## Faxc, Failed axon connections homolog in Mus musculus [Q3UMF9]

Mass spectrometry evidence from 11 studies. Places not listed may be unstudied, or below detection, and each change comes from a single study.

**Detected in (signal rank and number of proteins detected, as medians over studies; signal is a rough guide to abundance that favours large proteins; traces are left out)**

  urine: #400 of 640 (1 study)
  thoracic aorta: #3200 of 7900 (1 study)
  cortical neurons: #3400 of 7000 (2 studies, 1200 to 5700)
  cerebral cortex: #4100 of 7100 (2 studies, 3600 to 4500)
  striatum: #4600 of 8800 (1 study)
  brain: #5300 of 9900 (1 study)
  hippocampus: #4500 of 7300 (3 studies, 4300 to 4600)
  primary neurons: #5400 of 9200 (1 study)
  hippocampal neurons: #5400 of 8000 (1 study)